**acy1 (N-acyl-aliphatic-L-amino acid amidohydrolase) in Danio rerio**

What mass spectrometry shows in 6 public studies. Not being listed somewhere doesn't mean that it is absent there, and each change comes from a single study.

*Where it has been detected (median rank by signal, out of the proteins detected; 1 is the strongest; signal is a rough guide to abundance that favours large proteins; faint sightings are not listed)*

- gastrointestinal tract [rank 69 of 1700 (1 study)]
- gut [rank 95 of 480 (1 study)]
- liver [rank 1700 of 5200 (1 study)]
- sperm [rank 1900 of 4700 (1 study)]
- larval trunk [rank 2400 of 5700 (1 study)]
- embryo [rank 4200 of 7700 (1 study)]